## Trypanosoma cruzi Putative soluble N-ethylmaleimide sensitive factor (NSF) attachment protein (C4B63_93g71)

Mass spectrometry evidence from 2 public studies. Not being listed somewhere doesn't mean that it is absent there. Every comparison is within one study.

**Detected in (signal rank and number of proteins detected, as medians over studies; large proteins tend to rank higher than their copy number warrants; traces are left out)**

  cultured cells (Trypanosoma cruzi with Rattus norvegicus): rank 660 of 3100 (1 study)
  cultured cells: rank 1300 of 3200 (1 study)
  trypomastigotes: rank 1200 of 2300 (1 study)

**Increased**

  metacyclic trypomastigotes vs epimastigotes, in Trypanosoma cruzi Sylvio X10 metacyclic trypomastigotes purified from culture vs Trypanosoma cruzi Sylvio X10 epimastigotes from axenic culture: 1.7× (n=4)
  amastigotes vs epimastigotes, in Trypanosoma cruzi Sylvio X10 amastigotes purified from infected H9-C2 cardiomyocyte cultures vs Trypanosoma cruzi Sylvio X10 epimastigotes from axenic culture: 2.4× (n=4)
  cell-derived trypomastigotes vs epimastigotes, in Trypanosoma cruzi Sylvio X10 cell culture-derived trypomastigotes from infected H9-C2 cardiomyocyte cultures vs Trypanosoma cruzi Sylvio X10 epimastigotes from axenic culture: 1.5× (n=4)